# SNCG (synuclein, gamma (breast cancer-specific protein 1)), Equus caballus

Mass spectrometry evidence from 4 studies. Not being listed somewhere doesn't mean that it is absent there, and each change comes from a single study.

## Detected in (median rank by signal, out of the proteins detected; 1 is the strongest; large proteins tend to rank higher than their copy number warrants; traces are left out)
- left atrium — rank 1100 of 3100 (3 studies, 840 to 2500)
- right atrium — rank 1600 of 3900 (2 studies, 950 to 2300)
- superficial digital flexor tendon — rank 2000 of 4600 (1 study)
- deep digital flexor tendon — rank 2100 of 3900 (1 study)
- right ventricle — rank 2400 of 4600 (1 study)
- common digital extensor tendon — rank 2300 of 3800 (1 study)
- left ventricle — rank 2300 of 3600 (2 studies, 1700 to 3000)